== SAOUHSC_00881 (4HBT domain-containing protein) in Staphylococcus aureus ==

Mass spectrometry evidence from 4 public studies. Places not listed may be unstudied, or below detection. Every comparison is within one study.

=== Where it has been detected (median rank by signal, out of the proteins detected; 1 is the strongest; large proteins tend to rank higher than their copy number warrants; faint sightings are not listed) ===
- cultured cells | rank 1000 of 1600 (2 studies, 960 to 1100)

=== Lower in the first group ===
- A549 cell infection environment vs TSB medium, in ciprofloxacin-sensitive Staphylococcus aureus (strain NCTC 8325 background): 2.3x (n=3)
- monensin-resistant mutant 1 vs susceptible parent strain, in Staphylococcus aureus USA300 JE2 strains grown in Mueller-Hinton broth: 1.5x (n=2)
- monensin-resistant mutant 3 vs susceptible parent strain, in Staphylococcus aureus USA300 JE2 strains grown in Mueller-Hinton broth: 1.4x (n=2)
- monensin-resistant mutant 4 vs susceptible parent strain, in Staphylococcus aureus USA300 JE2 strains grown in Mueller-Hinton broth: 1.4x (n=2)